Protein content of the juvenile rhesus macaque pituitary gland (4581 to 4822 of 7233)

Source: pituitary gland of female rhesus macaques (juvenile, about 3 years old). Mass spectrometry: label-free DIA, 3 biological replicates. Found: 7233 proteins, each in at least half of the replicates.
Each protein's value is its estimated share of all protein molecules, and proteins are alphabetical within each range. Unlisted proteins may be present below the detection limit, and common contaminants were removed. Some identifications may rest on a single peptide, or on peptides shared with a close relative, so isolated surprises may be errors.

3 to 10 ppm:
Gene or accession,Accession,Name
A0A0H4LVG0,A0A0H4LVG0,Immunglobulin light chain variable region
A0A1D5Q052,A0A1D5Q052,
A0A1D5Q1W7,A0A1D5Q1W7,
A0A1D5Q3J7,A0A1D5Q3J7,
A0A1D5Q4G3,A0A1D5Q4G3,
A0A1D5Q5K4,A0A1D5Q5K4,
A0A1D5Q602,A0A1D5Q602,
A0A1D5Q8D4,A0A1D5Q8D4,
A0A1D5QA12,A0A1D5QA12,
A0A1D5QDJ3,A0A1D5QDJ3,
A0A1D5QFQ1,A0A1D5QFQ1,
A0A1D5QKV1,A0A1D5QKV1,
A0A1D5QM52,A0A1D5QM52,
A0A1D5QMW0,A0A1D5QMW0,
A0A1D5R0F8,A0A1D5R0F8,
A0A1D5R416,A0A1D5R416,
A0A1D5R479,A0A1D5R479,
A0A1D5R8P4,A0A1D5R8P4,
A0A1D5R9B5,A0A1D5R9B5,
A0A1D5RBY5,A0A1D5RBY5,
A0A1D5RE67,A0A1D5RE67,
A0A1D5RHY7,A0A1D5RHY7,
A0A1D5RK71,A0A1D5RK71,
A0N065,A0N065,Coagulation factor X
ADO,F7FC21,2-aminoethanethiol dioxygenase
AGFG1,A0A1D5Q2I2,Arf-GAP domain and FG repeat-containing protein 1
AIFM2,F7GWT5,Ferroptosis suppressor protein 1
AKT1S1,F6PK02,AKT1 substrate 1
ANKH,F6T3T0,ANKH inorganic pyrophosphate transport regulator
APOBEC3C,B0LW74,DNA dC->dU-editing enzyme APOBEC-3G
ARB2A,F7FW85,ARB2 cotranscriptional regulator A
ARHGEF17,F7DFN9,Rho guanine nucleotide exchange factor 17
ARHGEF6,G7NRP9,Rho guanine nucleotide exchange factor 6
ARL5B,F6SWA4,ADP ribosylation factor like GTPase 5B
ARMH3,H9EQ89,UPF0668 protein C10orf76
ASMTL,I2CYX1,N-acetylserotonin O-methyltransferase-like protein isoform 1
B3GALT6,F7CX70,Hexosyltransferase
BAIAP2L1,F6Z5I7,BAR/IMD domain-containing adapter protein 2-like 1
BAZ1B,F7ETW7,Tyrosine-protein kinase BAZ1B
BCCIP,F6UR50,BRCA2 and CDKN1A interacting protein
BRAF,A0A1D5QBZ5,non-specific serine/threonine protein kinase
C1orf69,H9F3M4,"Putative transferase CAF17, mitochondrial"
CAMK1,F7B069,calcium/calmodulin-dependent protein kinase
CCDC12,F7G1A8,Coiled-coil domain containing 12
CCDC127,H9FQ10,Coiled-coil domain-containing protein 127
CCNY,I0FLH7,Cyclin Y
CCS,F7FL64,Copper chaperone for superoxide dismutase
CDC42BPG,F6Z971,Serine/threonine-protein kinase MRCK gamma
CDH13,A0A1D5QWS5,Cadherin-13
CEMIP,A0A1D5QEF7,hyaluronoglucosaminidase
CERS6,F7CYG3,Ceramide synthase 6
CGGBP1,F7BWR7,CGG triplet repeat-binding protein 1
CMPK2,A0A1D5Q8X4,"UMP-CMP kinase 2, mitochondrial"
CORO2A,F7HHZ4,Coronin
CSNK1G3,F7H415,non-specific serine/threonine protein kinase
CXXC1,A0A1D5Q5P3,CXXC-type zinc finger protein 1
CYP39A1,A0A1D5Q402,Cytochrome P450 family 39 subfamily A member 1
DBR1,F6V8K9,Lariat debranching enzyme
DCAF11,F7FN14,DDB1- and CUL4-associated factor 11
DDHD2,G7MZ47,DDHD domain containing 2
DHRS13,F7F6Q3,Dehydrogenase/reductase SDR family member 13
DIP2B,G7N6Z1,Disco interacting B
DIS3L2,F6U7D2,DIS3-like exonuclease 2
DMXL1,F7ACD2,DmX-like protein 1
DNAAF10,H9EU79,Dynein axonemal assembly factor 10
DNAJC12,F6R8H9,DnaJ homolog subfamily C member 12
DYNLRB2,A0A1D5Q3W2,Dynein light chain roadblock-type 2
ECSIT,F7BSY7,"Evolutionarily conserved signaling intermediate in Toll pathway, mitochondrial"
EGK_04242,G7N5S1,Serine/threonine-protein kinase TAO3
EGK_06509,G7NDZ2,Olfactomedin-like protein 1
EGK_07164,G7NEV5,Protein PAXX
EGK_08105,G7NID2,Disks large homolog 4
EGK_09369,G7NJF1,Exosome complex exonuclease RRP44
EGK_10115,G7NL16,Mitochondrial import inner membrane translocase subunit Tim29
EGK_10584,G7NNJ7,Small ribosomal subunit protein uS12m
EGK_12337,G7NQR7,N-acetylglucosamine-1-phosphotransferase subunit gamma
EGK_13191,G7MMI0,1-acyl-sn-glycerol-3-phosphate acyltransferase gamma
EGK_14438,G7MQH9,"Phenylalanine--tRNA ligase, mitochondrial"
EGK_15144,F7ABF5,Small integral membrane protein 8
EGK_15279,G7MQ69,Laforin
EGK_15418,G7MQP3,Testis-specific Y-encoded-like protein 1
EGK_15996,G7MTL1,Cytochrome P450
EGK_17177,G7MU28,pancreatic elastase II
EGK_17485,G7MXA5,Ubiquitin carboxyl-terminal hydrolase 8
ELAVL3,H9EN81,ELAV-like protein
ENPP1,F7GPN9,Ectonucleotide pyrophosphatase/phosphodiesterase family member 1
EP300,A0A1D5QCQ3,histone acetyltransferase
EPHB1,A0A1D5QF63,Ephrin type-B receptor 1
ERGIC2,F7AGJ9,Endoplasmic reticulum-Golgi intermediate compartment protein
EXOSC2,A0A1D5Q1C6,Exosome component 2
EXOSC4,F7DHI6,Exosome complex component RRP41
EXOSC9,F6XRD0,Exosome complex component RRP45
F6PV37,F6PV37,
F6TIZ9,F6TIZ9,
F6Y3G0,F6Y3G0,
F6YH87,F6YH87,
F6ZZM5,F6ZZM5,
F7BWU9,F7BWU9,
F7F3T0,F7F3T0,
F7GWL9,F7GWL9,
F7H436,F7H436,
F7H5B5,F7H5B5,
F7HP24,F7HP24,
FAM160B1,H9ESE8,Protein FAM160B1 isoform a
FAM20C,I2CUI9,Dentin matrix protein 4
FBXL20,F7HC13,F-box/LRR-repeat protein 2
FBXL8,F6WWI3,F-box/LRR-repeat protein 8
FHIP1A,A0A1D5Q603,FHF complex subunit HOOK interacting protein 1A
FHL3,A0A1D5QLX7,Four and a half LIM domains protein 3
FRG1,F7E851,Protein FRG1
FXYD6,I0FSP6,FXYD domain-containing ion transport regulator
FYCO1,A0A1D5Q4E7,FYVE and coiled-coil domain-containing protein 1
G7MQY5,G7MQY5,
GCHFR,F6Z2K1,GTP cyclohydrolase 1 feedback regulatory protein
GGT1,H9H2T4,Gamma-glutamyltransferase 1
GNA14,F7AQR3,Guanine nucleotide-binding protein subunit alpha
GPALPP1,F6TXN0,GPALPP motifs-containing protein 1
GPKOW,F7D1Q6,G-patch domain and KOW motifs-containing protein
HAT1,F7F2T1,Histone acetyltransferase type B catalytic subunit
HCCS,G7NS87,Holocytochrome c-type synthase
HMGCS1,F7HQ90,Hydroxymethylglutaryl-CoA synthase
HPCAL4,G7MG96,Hippocalcin-like protein 4
HSPA12A,H9F9P1,Heat shock 70 kDa protein 12A
IFIT5,H9EVA4,Interferon-induced protein with tetratricopeptide repeats 5
IFT122,F7ETG8,Intraflagellar transport protein 122 homolog
IGF2R,H9Z8I5,Cation-independent mannose-6-phosphate receptor
IGFBP6,G7N736,Insulin-like growth factor-binding protein 6
ITPK1,H9FU36,Inositol-tetrakisphosphate 1-kinase
JPT1,F6W1B9,Jupiter microtubule associated homolog 1
JUNB,F6U5C5,Transcription factor JunB
KDF1,F7HSS7,Keratinocyte differentiation factor 1
LIPT2,F6XJJ8,"Octanoyl-[acyl-carrier-protein]:protein N-octanoyltransferase LIPT2, mitochondrial"
LPCAT1,A0A1D5QA90,Lysophosphatidylcholine acyltransferase 1
LPCAT4,A0A1D5QLR3,Lysophosphatidylcholine acyltransferase 4
LRRC4B,F7H0A3,Leucine rich repeat containing 4B
LTF,F7BYZ5,Lactotransferrin
MAGED1,F7HFL1,MAGE family member D1
MANBA,A0A1D5Q7K9,Beta-mannosidase
MAP2K3,F6UE97,mitogen-activated protein kinase kinase
MAST4,A0A1D5R156,non-specific serine/threonine protein kinase
MEF2B,A0A1D5R9Y5,Myocyte enhancer factor 2B
METTL14,G7MRV0,N(6)-adenosine-methyltransferase non-catalytic subunit METTL14
METTL26,H9G0Q7,Methyltransferase-like 26
METTL9,H9FV79,"Methyltransferase 9, His-X-His N1(pi)-histidine"
MGST1,A0A1D5RL31,Microsomal glutathione S-transferase 1
MMGT1,F7HN17,Membrane magnesium transporter
MPHOSPH8,H9FW53,M-phase phosphoprotein 8
MRGPRF,A0A1D5QFH2,Mas-related G-protein coupled receptor member F
MRPL54,G7NLV3,Large ribosomal subunit protein mL54
MRPS15,F6TU46,Small ribosomal subunit protein uS15m
MRPS6,H9FYL5,Small ribosomal subunit protein bS6m
MTMR9,G7N0I0,Myotubularin-related protein 9
MYCBP2,A0A1D5R2D2,RCR-type E3 ubiquitin transferase
MYL6B,A0A1D5QK52,Myosin light chain 6B
NBEA,F6YF98,Neurobeachin
ND4,Q6IYG9,NADH-ubiquinone oxidoreductase chain 4
NFIX,I0FJQ5,Nuclear factor 1
NFRKB,F6TH40,Nuclear factor related to kappa-B-binding protein
NIBAN2,F6RB06,Protein Niban 2
NIF3L1,F7B590,NIF3-like protein 1
NOVA2,F6ZD34,NOVA alternative splicing regulator 2
NR2F2,A0A1D5Q708,Nuclear receptor subfamily 2 group F member 2
NT5DC2,F7H8Z8,5'-nucleotidase domain containing 2
NTMT1,F7HMB4,N-terminal Xaa-Pro-Lys N-methyltransferase 1
NUP188,F7HSL2,Nucleoporin NUP188
NXN,F6VRC1,Nucleoredoxin
OAS2,H9YY09,2'-5' oligoadenylate synthase
P2RX4,A0A1D5R6U8,P2X purinoceptor
PCID2,H9EUI7,PCI domain-containing protein 2
PCM1,H9EW75,Pericentriolar material 1 protein
PICK1,A0A1D5QLH0,PRKCA-binding protein
PIK3R4,H9FTP6,Phosphoinositide 3-kinase regulatory subunit 4
PITX2,F6UF10,Homeobox protein
PKN1,A0A1D5QRX5,Serine/threonine-protein kinase N1
PKP3,F7CA43,Plakophilin 3
PLEKHA5,A0A1D5R657,Pleckstrin homology domain containing A5
PLSCR4,F6WSR1,Phospholipid scramblase
PNISR,A0A1D5R3I2,PNN interacting serine and arginine rich protein
PPFIBP1,A0A1D5QWA2,PPFIA binding protein 1
PPP6R2,H9G2C6,Serine/threonine-protein phosphatase 6 regulatory subunit 2 isoform 3
PPWD1,F7G0S3,Peptidylprolyl isomerase domain and WD repeat-containing protein 1
PRCC,F7GLP8,Proline rich mitotic checkpoint control factor
PRKAG2,A0A1D5R5V9,Protein kinase AMP-activated non-catalytic subunit gamma 2
PRKCE,F7BIC2,Protein kinase C epsilon type
PRPF38B,F6QPW1,Pre-mRNA-splicing factor 38B
PSMD5,H9FXG7,26S proteasome non-ATPase regulatory subunit 5
PTK2,A0A1D5Q106,Focal adhesion kinase 1
PYGL,A0A1D5Q293,"Alpha-1,4 glucan phosphorylase"
QRICH1,H9FW80,Glutamine rich 1
QTRT2,A0A1D5QKF6,Queuine tRNA-ribosyltransferase accessory subunit 2
RAB28,A0A1D5QL69,"RAB28, member RAS onco family"
RABGGTB,A0A1D5QBT0,Geranylgeranyl transferase type II subunit beta
RAPH1,F6YUZ0,Ras association (RalGDS/AF-6) and pleckstrin homology domains 1
RBBP6,F7AM24,E3 ubiquitin-protein ligase RBBP6
RBMS1,A0A1D5QY28,RNA binding motif single stranded interacting protein 1
RBMS3,A0A1D5QDV0,RNA binding motif single stranded interacting protein 3
RDH10,I2CWI5,Retinol dehydrogenase 10
RNASE4,F7FYP1,Ribonuclease 4
RNF114,A0A1D5RH24,E3 ubiquitin-protein ligase RNF114
RNGTT,H9EQ55,mRNA-capping enzyme
RNLS,F7CTL2,"Renalase, FAD dependent amine oxidase"
RPTOR,H9EN45,Regulatory-associated protein of mTOR
SCAF1,F6RK87,SR-related CTD associated factor 1
SETD3,F7DAH4,protein-histidine N-methyltransferase
SETD7,A0A1D5R2S6,Histone-lysine N-methyltransferase SETD7
SGIP1,F7HM58,SH3-containing GRB2-like protein 3-interacting protein 1
SGPL1,A0A1D5Q9Q4,Sphingosine-1-phosphate lyase 1
SHPK,F7E3K0,Sedoheptulokinase
SIDT1,F6YGU0,SID1 transmembrane family member 1
SLC16A1,F7HQX2,Monocarboxylate transporter 1
SLC25A51,F7F3D4,Mitochondrial carrier triple repeat protein 1
SLC29A1,F7GST2,Heat shock protein 90 alpha family class B member 1
SLC35C1,F6T786,Solute carrier family 35 member C1
SLC4A1AP,F6Y2B1,Solute carrier family 4 member 1 adaptor protein
SMG8,F7HS41,Nonsense-mediated mRNA decay factor SMG8
SMPD2,F7EAJ0,Sphingomyelin phosphodiesterase 2
SNCG,G7N202,Gamma-synuclein
SNX18,F7BS38,Sorting nexin 18
SOS1,H9F1T6,Son of sevenless homolog 1
STK32C,H9H4A6,non-specific serine/threonine protein kinase
STX5,F7BHP2,Syntaxin-5
SURF2,F6ZCI4,Surfeit 2
SYBU,F6YA32,Syntabulin
SYT17,A0A1D5QTG3,Synaptotagmin-17
TAF9B,F6SFX7,TATA-box binding protein associated factor 9b
TASOR,F7H086,Transcription activation suppressor
TENM4,A0A1D5Q677,Teneurin-4
TFIP11,A1XD94,Tuftelin-interacting protein 11
TMX2,A0A1D5Q7I0,Thioredoxin-related transmembrane protein 2
TRAF6,B6CJY5,TNF receptor-associated factor 6
TRIM56,G7MNW5,E3 ubiquitin-protein ligase TRIM56
TRUB1,F7FWZ2,Pseudouridylate synthase TRUB1
TTLL6,F7F5A8,Tubulin tyrosine ligase like 6
TTYH1,A0A1D5R0T3,Protein tweety homolog
TUBGCP2,F6VFC0,Gamma-tubulin complex component
UBE2A,F7GU37,Ubiquitin conjugating enzyme E2 A
UBE2Q1,F7CQS7,E2 ubiquitin-conjugating enzyme
VKORC1L1,A0A1D5Q1P1,vitamin-K-epoxide reductase (warfarin-sensitive)
ZC3H4,F7GSF2,Zinc finger CCCH domain-containing protein 4
ZDHHC5,G7ND99,Palmitoyltransferase
ZFP91,H9ZDX1,E3 ubiquitin-protein ligase ZFP91
ZNF514,H9FYL6,Small ribosomal subunit protein uS5m